**orf19.11420 Mitochondrial 37S ribosomal protein RSM26 in Candida albicans**

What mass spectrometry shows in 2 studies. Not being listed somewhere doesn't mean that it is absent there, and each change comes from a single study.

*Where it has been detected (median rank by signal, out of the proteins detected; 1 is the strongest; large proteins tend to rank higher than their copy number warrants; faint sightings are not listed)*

  cultured cells; no. 1300 of 3300 (1 study)
  bone marrow-derived macrophages (Mus musculus with Candida albicans); no. 5400 of 9300 (1 study)

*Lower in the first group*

  Lee medium vs YNB minimal medium, in Candida albicans SC5314 cells: 2.2× (n=4)